SM 30:0;O2

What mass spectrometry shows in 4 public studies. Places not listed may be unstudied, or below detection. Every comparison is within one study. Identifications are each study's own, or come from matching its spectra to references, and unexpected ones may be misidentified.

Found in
aortic valve (Homo sapiens): 1 study
blood (Homo sapiens): 1 study

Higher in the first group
fibrotic vs mildly diseased section [tricuspid aortic valve tissue from female patients with fibro-calcific aortic valve disease]: 3.3-fold (n=6)
calcific vs mildly diseased section [tricuspid aortic valve tissue from female patients with fibro-calcific aortic valve disease]: 3.8-fold (n=6)
calcific vs mildly diseased section [tricuspid aortic valve tissue from male patients with fibro-calcific aortic valve disease]: 1.8-fold (n=8)
calcific vs mildly diseased section [bicuspid aortic valve tissue from male patients with fibro-calcific aortic valve disease]: 3-fold (n=4)
lauric acid-rich diet vs normal chow, both with vehicle [plasma of female mice with experimental autoimmune encephalomyelitis]: 110-fold (n=9)

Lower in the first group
palmitate vs ethanol vehicle [spent culture medium of human Huh7 cells grown in delipidated medium]: 2.7-fold (n=3)
elaidate-d17 vs ethanol vehicle [spent culture medium of human Huh7 cells grown in delipidated medium]: 2.8-fold (n=3)